**MAGOH – Protein mago nashi homolog, Bos taurus**

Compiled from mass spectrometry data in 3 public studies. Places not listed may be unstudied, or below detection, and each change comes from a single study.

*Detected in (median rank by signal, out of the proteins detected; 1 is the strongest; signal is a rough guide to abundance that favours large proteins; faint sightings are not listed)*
* soft palate epithelial cells (Bos taurus with Foot-and-mouth disease virus) [#270 of 2400 (1 study)]
* blastocyst [#420 of 2300 (1 study)]
* anterior pituitary [#1200 of 3800 (1 study)]